# TMA7 – Translation machinery-associated protein 7 in Homo sapiens [Q9Y2S6] (entries 1 to 295 of 590)

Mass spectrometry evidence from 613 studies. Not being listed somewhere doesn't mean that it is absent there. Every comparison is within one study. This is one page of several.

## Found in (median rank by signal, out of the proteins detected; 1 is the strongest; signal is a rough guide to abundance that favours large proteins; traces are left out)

- double-positive cells [rank 64 of 5800 (1 study)]
- neurons [rank 88 of 5800 (1 study)]
- telencephalic organoids [rank 120 of 5900 (1 study)]
- hESC-derived organoids [rank 180 of 7200 (1 study)]
- Merkel cell carcinoma xenograft tumor (Homo sapiens with Mus musculus) [rank 300 of 11000 (1 study)]
- hematopoietic stem cells [rank 200 of 3500 (1 study)]
- LPS141 cells [rank 300 of 6600 (1 study)]
- intermediate monocytes [rank 250 of 4100 (1 study)]
- HEL cells [rank 290 of 5500 (1 study)]
- pelvis bone marrow [rank 310 of 5500 (1 study)]
- SEM cells [rank 400 of 8100 (1 study)]
- T cells [rank 250 of 3000 (3 studies, 210 to 1600)]
- melanoma tumor [rank 240 of 2700 (1 study)]
- SK-N-BE(2) cells [rank 420 of 7600 (1 study)]
- Ishikawa cells [rank 480 of 6800 (1 study)]
- Huh7 xenograft tumor (Homo sapiens with Mus musculus) [rank 380 of 4400 (1 study)]
- neural progenitor cells [rank 500 of 7300 (3 studies, 61 to 860)]
- chorionic villus [rank 160 of 680 (1 study)]
- imBMEP-A cells [rank 390 of 3500 (1 study)]
- epithelial cells [rank 350 of 2900 (1 study)]
- SK-MEL-2 cells [rank 550 of 6600 (1 study)]
- SK-MEL-147 cells [rank 620 of 8000 (1 study)]
- microglia [rank 590 of 7200 (1 study)]
- endothelial colony forming cells [rank 710 of 8300 (1 study)]
- PC-3 cells [rank 630 of 6400 (3 studies, 530 to 2200)]
- blastocyst [rank 610 of 5800 (1 study)]
- trophectoderm-like cells [rank 780 of 8600 (1 study)]
- synovial fibroblasts [rank 390 of 2200 (1 study)]
- H460 cells [rank 690 of 6500 (1 study)]
- brain endothelial cells [rank 800 of 8500 (1 study)]
- colon organoids [rank 760 of 7500 (1 study)]
- T47D cells [rank 700 of 5900 (3 studies, 500 to 1200)]
- brain organoids (Homo sapiens with Oropouche virus) [rank 660 of 5200 (1 study)]
- skull bone marrow [rank 610 of 4300 (1 study)]
- Jurkat cells [rank 770 of 6700 (8 studies, middle half 450 to 920)]
- U1 cells (Homo sapiens with Human immunodeficiency virus 1) [rank 760 of 6400 (1 study)]
- HUVEC [rank 840 of 7500 (2 studies, 800 to 880)]
- pericytes (Homo sapiens with Severe acute respiratory syndrome coronavirus 2) [rank 800 of 6500 (1 study)]
- CD4+CCR6+ T cells [rank 700 of 5000 (1 study)]
- BT-549 cells [rank 840 of 7000 (3 studies, 750 to 4400)]
- kidney endothelial cells [rank 920 of 8500 (1 study)]
- IMR-90 cells [rank 940 of 8500 (1 study)]
- NCI-H1975 cells [rank 910 of 7900 (1 study)]
- lung endothelial cells [rank 960 of 8500 (1 study)]
- pericytes (Homo sapiens with Human immunodeficiency virus 1 with Severe acute respiratory syndrome coronavirus 2) [rank 840 of 6500 (1 study)]
- B cells [rank 570 of 2900 (3 studies, 350 to 1200)]
- vertebra bone marrow [rank 790 of 5400 (1 study)]
- EA.hy926 cells [rank 960 of 7900 (2 studies, 830 to 1100)]
- BLM cells [rank 950 of 7700 (1 study)]
- PANC-1 and stellate cell co-culture [rank 520 of 2200 (1 study)]
- liver endothelial cells [rank 1000 of 8400 (1 study)]
- SiHa cells (Homo sapiens with Human papillomavirus type 16) [rank 700 of 3900 (1 study)]
- vertebra [rank 850 of 5700 (1 study)]
- blood outgrowth endothelial cells [rank 1000 of 8300 (1 study)]
- KMS-34 cells [rank 770 of 4700 (1 study)]
- pelvis [rank 840 of 5400 (1 study)]
- A549-ACE2 cells (Homo sapiens with Severe acute respiratory syndrome-related coronavirus) [rank 890 of 5700 (1 study)]
- MV4-11 cells [rank 960 of 6300 (4 studies, 320 to 1400)]
- HepG2 cells [rank 990 of 6700 (8 studies, middle half 570 to 1500)]
- PL-21 cells [rank 920 of 5700 (1 study)]
- LNCaP cells [rank 970 of 6300 (3 studies, 700 to 2600)]
- HMEC-1 cells [rank 710 of 3300 (1 study)]
- HLE-B3 cells [rank 840 of 4600 (1 study)]
- 293T cells [rank 1100 of 7600 (1 study)]
- SIG-M5 cells [rank 950 of 5800 (1 study)]
- CD3+ T cells [rank 700 of 3100 (1 study)]
- H9 embryonic stem cells [rank 850 of 4600 (1 study)]
- T-REx-293 cells [rank 1200 of 8900 (1 study)]
- 293T cells (Homo sapiens with Severe acute respiratory syndrome coronavirus 2) [rank 1100 of 7600 (1 study)]
- blood neutrophils [rank 810 of 4000 (7 studies, 350 to 2100)]
- cardiac endothelial cells [rank 1200 of 8400 (1 study)]
- colon goblet cells [rank 1100 of 6800 (1 study)]
- regulatory T cells [rank 740 of 3100 (1 study)]
- MCF10A cells [rank 1100 of 6800 (4 studies, 820 to 2400)]
- tumor interstitial fluid [rank 640 of 2200 (1 study)]
- CD34+ hematopoietic stem/progenitor cells [rank 1100 of 7000 (1 study)]
- pancreatic stellate cells [rank 440 of 1000 (1 study)]
- skin organoid epidermis [rank 1100 of 7100 (1 study)]
- esophagus [rank 1000 of 5800 (3 studies, 330 to 2800)]
- midbrain organoids [rank 1100 of 6300 (1 study)]
- U937 cells [rank 1000 of 5400 (6 studies, 740 to 3400)]
- conventional CD4+ T cells [rank 760 of 3000 (1 study)]
- SH-SY5Y cells [rank 1200 of 7500 (11 studies, middle half 1100 to 1500)]
- Expi293F cells [rank 820 of 3400 (1 study)]
- Ramos cells [rank 1200 of 6600 (3 studies, 850 to 3200)]
- A431 cells [rank 1300 of 7900 (3 studies, 1100 to 5000)]
- LGG275 astrocytoma cells [rank 1100 of 5300 (1 study)]
- Huh7 cells (Homo sapiens with SARS coronavirus) [rank 1200 of 6500 (1 study)]
- SW620 cells [rank 1200 of 7200 (2 studies, 550 to 1900)]
- LS180 cells [rank 1500 of 11000 (1 study)]
- intestine [rank 680 of 2200 (1 study)]
- Burkitt lymphoma tumor [rank 1000 of 4900 (1 study)]
- CD8+ CAR-T cells [rank 1200 of 6400 (1 study)]
- Mono-Mac-6 cells [rank 1200 of 6000 (1 study)]
- monocytes [rank 820 of 3000 (3 studies, 730 to 850)]
- aortic endothelial cells [rank 1200 of 6100 (2 studies, 1000 to 1300)]
- frontal lobe [rank 820 of 3000 (1 study)]
- BeWo b30 cells [rank 980 of 4000 (1 study)]
- KM12 cells [rank 1100 of 5500 (2 studies, 770 to 1500)]
- bone marrow leukemic blasts [rank 720 of 2200 (1 study)]
- dermal fibroblasts [rank 1200 of 5700 (3 studies, 1000 to 2600)]
- NB4 cells [rank 1200 of 6000 (1 study)]
- bone marrow plasma cells [rank 1100 of 4900 (2 studies, 910 to 1300)]
- HCT-15 cells [rank 1200 of 5900 (2 studies)]
- lymphoma cell lines [rank 1500 of 9100 (1 study)]
- bronchoalveolar lavage fluid [rank 700 of 2000 (1 study)]
- SK-MEL-239 cells [rank 1100 of 4700 (1 study)]
- KG-1 cells [rank 1200 of 6000 (1 study)]
- brainstem [rank 1000 of 4000 (1 study)]
- MM6 cells [rank 1300 of 5900 (1 study)]
- H1299 cells [rank 1400 of 7300 (3 studies, 590 to 1800)]
- HEK293T cells [rank 1200 of 5600 (19 studies, middle half 930 to 1700)]
- HAP1 cells [rank 1300 of 6400 (7 studies, 660 to 3100)]
- mammary epithelial and breast cancer cell lines [rank 1100 of 4300 (1 study)]
- pericytes [rank 1300 of 6500 (1 study)]
- neutrophils [rank 880 of 2800 (3 studies, 220 to 1200)]
- myoblasts (Homo sapiens with Zika virus) [rank 950 of 3300 (1 study)]
- MDA-MB-231 cells [rank 1200 of 4900 (21 studies, middle half 730 to 2400)]
- differentiated SH-SY5Y cells [rank 620 of 1300 (1 study)]
- KCNR cells [rank 1600 of 8700 (1 study)]
- myoblasts [rank 990 of 3400 (1 study)]
- NCI-H23 cells [rank 1300 of 5400 (2 studies, 1200 to 1300)]
- MelJuSo cells [rank 1400 of 6700 (1 study)]
- luminal progenitor cells [rank 1300 of 5800 (1 study)]
- AML cells [rank 1300 of 5700 (2 studies, 1000 to 1600)]
- SeAx cells [rank 1000 of 3500 (1 study)]
- U2OS cells [rank 1200 of 4800 (10 studies, middle half 940 to 1900)]
- bone marrow stromal cells [rank 680 of 1600 (1 study)]
- embryonic stem cells [rank 1500 of 7200 (3 studies, 390 to 2700)]
- pancreatic neuroendocrine neoplasm [rank 1500 of 7000 (1 study)]
- SKM-1 cells [rank 1400 of 6000 (1 study)]
- HPNE cells [rank 1300 of 4900 (1 study)]
- 22Rv1 cells [rank 1400 of 5800 (4 studies, 430 to 2500)]
- MAST109 cells [rank 1700 of 8700 (1 study)]
- lung [rank 1600 of 7300 (4 studies, 990 to 2900)]
- prostate cancer organoids [rank 1500 of 7100 (1 study)]
- Huh7 cells [rank 1700 of 8200 (5 studies, 180 to 2500)]
- liver metastasis [rank 1500 of 7000 (1 study)]
- neuroblastoma cells [rank 520 of 800 (1 study)]
- CD8+ T cells [rank 920 of 2400 (2 studies, 370 to 1500)]
- AMO-1 cells [rank 970 of 2600 (1 study)]
- MCF7-TR cells [rank 680 of 1300 (1 study)]
- naive B cells [rank 1100 of 3300 (2 studies, 340 to 1800)]
- BE(2)-C cells [rank 1400 of 5400 (2 studies, 1200 to 1600)]
- Huh7 cells (Homo sapiens with Severe acute respiratory syndrome coronavirus 2) [rank 1500 of 5900 (2 studies)]
- colorectal cancer organoids [rank 1500 of 6200 (1 study)]
- PLB-985 cells [rank 1500 of 5900 (1 study)]
- HT-29 cells [rank 1600 of 6800 (3 studies, 630 to 1700)]
- HMy2.C1R cells [rank 1700 of 7700 (1 study)]
- MM.1S cells [rank 1500 of 5600 (4 studies, 730 to 2300)]
- A375 cells [rank 1600 of 6800 (5 studies, 420 to 4600)]
- OCI cells [rank 1100 of 2900 (1 study)]
- induced pluripotent stem cells [rank 1800 of 7800 (9 studies, middle half 800 to 2500)]
- peripheral blood mononuclear cells [rank 1300 of 4300 (2 studies, 860 to 1800)]
- NCI-H2030 cells [rank 1500 of 5600 (2 studies, 470 to 2600)]
- KG-1a cells [rank 1600 of 6000 (1 study)]
- A2780 cells [rank 1800 of 7600 (2 studies, 1600 to 2000)]
- ChiPS4 cells [rank 1300 of 3900 (1 study)]
- SW480 and SW620 cells [rank 1200 of 3700 (1 study)]
- skeletal muscle [rank 1100 of 2700 (4 studies, 900 to 2200)]
- Kasumi-1 cells [rank 1400 of 4500 (3 studies, 780 to 2000)]
- A549-ACE2 cells (Homo sapiens with Severe acute respiratory syndrome coronavirus 2) [rank 1600 of 5700 (3 studies, 880 to 2600)]
- iPSC-derived neurons [rank 1700 of 6200 (2 studies, 1600 to 1700)]
- low-grade serous ovarian carcinoma cell lines [rank 1600 of 5500 (1 study)]
- OCI-AML2 cells [rank 1500 of 5200 (2 studies, 1500 to 1600)]
- AGS cells [rank 1500 of 5300 (3 studies, 1500 to 1800)]
- HEK293 cells [rank 1700 of 6400 (23 studies, middle half 900 to 2300)]
- OCI-AML3 cells [rank 1500 of 5200 (2 studies, 1100 to 2000)]
- C3A cells [rank 1300 of 3400 (1 study)]
- Panc-1 cells [rank 1800 of 6600 (5 studies, 600 to 2100)]
- aortic smooth muscle cells [rank 1600 of 5300 (1 study)]
- SW480 cells [rank 1700 of 6100 (4 studies, 730 to 2900)]
- ovarian tumor [rank 1900 of 7300 (1 study)]
- umbilical vein endothelial cells [rank 1600 of 5600 (4 studies, 620 to 2400)]
- NCI-H1568 cells [rank 1900 of 7200 (1 study)]
- H441 cells [rank 1900 of 7600 (3 studies, 1500 to 2000)]
- K562 cells [rank 1900 of 7100 (10 studies, middle half 1200 to 2800)]
- cerebellar cortex [rank 860 of 1500 (1 study)]
- THP-1 macrophages [rank 1500 of 4800 (5 studies, 590 to 4500)]
- DAOY cells [rank 1900 of 7000 (1 study)]
- intrahepatic cholangiocarcinoma cell lines [rank 1200 of 2700 (1 study)]
- SK-HEP-1 cells [rank 1400 of 3600 (1 study)]
- Mast97 cells [rank 2100 of 8700 (1 study)]
- AC16 cells [rank 1800 of 6500 (2 studies, 1100 to 2500)]
- EOL-1 cells [rank 1700 of 5900 (1 study)]
- BEAS-2B cells [rank 1600 of 5100 (2 studies, 420 to 2800)]
- SD-1 cells [rank 1700 of 5700 (1 study)]
- melanoma [rank 2000 of 7400 (2 studies, 980 to 3000)]
- HCT116 cells [rank 1800 of 5900 (16 studies, middle half 1500 to 2700)]
- MCF7 cells [rank 1800 of 6400 (17 studies, middle half 690 to 3000)]
- THP-1 cells [rank 1800 of 6100 (9 studies, middle half 590 to 2200)]
- stratum corneum [rank 1400 of 3500 (1 study)]
- ovarian carcinoma [rank 1500 of 4400 (1 study)]
- cerebellum [rank 1400 of 3700 (2 studies, 860 to 2000)]
- iPSC-derived neuronal cells [rank 2000 of 7600 (1 study)]
- LX-2 cells [rank 2000 of 7300 (2 studies, 1400 to 2600)]
- skull [rank 1700 of 5100 (1 study)]
- RS4;11 cells [rank 1800 of 5800 (1 study)]
- WM239A cells [rank 2000 of 7200 (1 study)]
- exocrine pancreas [rank 2000 of 6700 (1 study)]
- dermal lymphatic endothelial cells [rank 1600 of 4600 (1 study)]
- HaCaT cells (Homo sapiens with Human alphaherpesvirus 1) [rank 2000 of 6600 (1 study)]
- EGI-1 cells [rank 1900 of 5800 (1 study)]
- HEL92.1.7 cells [rank 1900 of 5800 (1 study)]
- germinal vesicle oocytes [rank 1900 of 6000 (1 study)]
- olfactory bulb [rank 1400 of 3300 (1 study)]
- glioblastoma stem cells [rank 1400 of 3400 (1 study)]
- SK-MEL-28 cells [rank 2100 of 7000 (2 studies, 2000 to 2100)]
- HaCaT cells [rank 2000 of 6600 (1 study)]
- lung adenocarcinoma cells [rank 2100 of 7100 (2 studies, 1700 to 2500)]
- skin fibroblasts [rank 1900 of 5700 (3 studies, 1100 to 2200)]
- MIA PaCa-2 cells [rank 2000 of 6100 (7 studies, 1300 to 4400)]
- CD8+ T cell clones [rank 1300 of 2800 (1 study)]
- NCI-H838 cells [rank 1400 of 3100 (1 study)]
- Capan-2 cells [rank 1500 of 3700 (2 studies, 1300 to 1700)]
- neural stem cell spheroids [rank 1300 of 2600 (1 study)]
- PSN1 cells [rank 2400 of 8900 (1 study)]
- Caco-2 cells [rank 1700 of 4500 (3 studies, 940 to 1900)]
- MOLM-13 cells [rank 2000 of 5800 (1 study)]
- tumor [rank 2000 of 6200 (1 study)]
- breast cell lines [rank 1300 of 2300 (1 study)]
- 786-O cells [rank 1200 of 2200 (1 study)]
- breast [rank 2000 of 5900 (1 study)]
- podocytes [rank 1300 of 2400 (1 study)]
- CD4+ T cells [rank 1400 of 2700 (3 studies, 680 to 1500)]
- OVCAR-3 cells [rank 1800 of 4700 (2 studies, 710 to 2900)]
- Caco-2 cells (Homo sapiens with Severe acute respiratory syndrome coronavirus 2) [rank 1900 of 5100 (4 studies, 1000 to 2900)]
- pancreatic cancer cells [rank 2200 of 7000 (2 studies, 1100 to 3300)]
- RPE1 cells [rank 1700 of 4200 (2 studies, 1200 to 2200)]
- RPMI 8226 cells [rank 1900 of 4900 (1 study)]
- NCI-H292 cells [rank 2100 of 6000 (1 study)]
- adrenal gland [rank 2300 of 6900 (2 studies, 2000 to 2600)]
- iPSC-derived microglia [rank 2200 of 6700 (2 studies, 1400 to 3100)]
- monocyte-derived macrophages [rank 2200 of 6300 (2 studies, 1500 to 2900)]
- monocyte-derived dendritic cells [rank 1300 of 2100 (1 study)]
- OV81.2 cells [rank 2300 of 7200 (1 study)]
- MDA-MB-436 cells [rank 1100 of 1600 (1 study)]
- OCI-AML5 cells [rank 2100 of 5900 (1 study)]
- articular chondrocytes [rank 2400 of 7200 (1 study)]
- QBI-293 cells [rank 2300 of 7000 (1 study)]
- mammary xenograft tumor (Homo sapiens with Mus musculus) [rank 2500 of 8100 (1 study)]
- NLF cells [rank 1700 of 3600 (1 study)]
- embryoid bodies [rank 2400 of 7200 (1 study)]
- HL-60 cells [rank 2100 of 5500 (2 studies, 1700 to 2500)]
- olfactory mucosa [rank 1600 of 3300 (1 study)]
- MEG-01 cells [rank 2400 of 7300 (2 studies, 1700 to 3100)]
- kidney organoids [rank 1700 of 3500 (1 study)]
- HCC1937 cells [rank 1800 of 4100 (1 study)]
- primary hepatocytes [rank 2100 of 5400 (2 studies, 1600 to 2500)]
- RKO cells [rank 2100 of 5200 (7 studies, 450 to 3700)]
- ML-2 cells [rank 2200 of 5800 (1 study)]
- WM-266-4 cells [rank 1400 of 2500 (1 study)]
- AML blasts [rank 2000 of 5000 (1 study)]
- ascending colon [rank 1400 of 2300 (1 study)]
- SUIT-2 cells [rank 1400 of 2500 (1 study)]
- BJ-5ta cells [rank 2300 of 6400 (1 study)]
- hTERT RPE-1 cells [rank 2600 of 7800 (2 studies, 1300 to 3900)]
- UT-7 cells [rank 2200 of 5900 (1 study)]
- prostate [rank 1500 of 2500 (1 study)]
- ovarian clear cell carcinoma cells [rank 2300 of 6100 (1 study)]
- gastric cancer cell lines [rank 2600 of 7500 (1 study)]
- RCC4 cells [rank 2400 of 6300 (1 study)]
- low-density neutrophils [rank 1700 of 3200 (1 study)]
- DLD-1 cells [rank 2000 of 4600 (5 studies, 700 to 2800)]
- ME-1 cells [rank 2300 of 5800 (1 study)]
- astrocytes (Homo sapiens with Severe acute respiratory syndrome coronavirus 2) [rank 2200 of 5600 (1 study)]
- RD cells [rank 2200 of 5100 (1 study)]
- kidney tubules [rank 2100 of 5000 (1 study)]
- HSMM-C3 cells [rank 2000 of 4100 (1 study)]
- LM3 cells [rank 2200 of 5300 (1 study)]
- cortical organoids [rank 2100 of 4900 (2 studies, 1400 to 2800)]
- OPM-2 cells [rank 2800 of 8100 (1 study)]
- pancreatic islets [rank 2300 of 5800 (2 studies, 1700 to 3000)]
- A549-ACE2 cells [rank 2300 of 5700 (3 studies, 880 to 2500)]
- MD55A3 cells [rank 2700 of 7700 (1 study)]
- SU-DIPGXIII cells [rank 1600 of 2600 (1 study)]
- 2102Ep cells [rank 1800 of 3200 (1 study)]
- CD34+ bone marrow cells [rank 2000 of 4100 (1 study)]
- MCF7 and T47D cells [rank 2700 of 7400 (1 study)]
- GP2d cells [rank 2500 of 6200 (1 study)]
- fibroblasts [rank 2200 of 4700 (3 studies, 1800 to 4000)]
- 2-cell embryo [rank 2500 of 6100 (1 study)]
- left ventricle [rank 2200 of 4700 (2 studies, 1500 to 2800)]
- K029A cells [rank 2600 of 6600 (1 study)]
- induced regulatory T cells [rank 1900 of 3500 (1 study)]
- induced neurons [rank 2600 of 6700 (4 studies, 1800 to 3300)]
- glioma stem cells [rank 2400 of 5300 (2 studies)]
- OMM2.3 cells [rank 1900 of 3300 (1 study)]
- A549 cells (Homo sapiens with Simian adenovirus Y25 with Severe acute respiratory syndrome coronavirus 2) [rank 2600 of 6400 (1 study)]
- H226 cells [rank 1800 of 3100 (1 study)]
- peripheral blood leukemia cells [rank 2500 of 5600 (3 studies, 1900 to 2500)]
- NT2-D1 cells [rank 2300 of 4800 (1 study)]
- mesenchymal stem cells [rank 2800 of 7200 (2 studies, 1400 to 4200)]
- liver [rank 2500 of 5700 (4 studies, 1700 to 3800)]
- coronary artery smooth muscle cells [rank 2100 of 4000 (1 study)]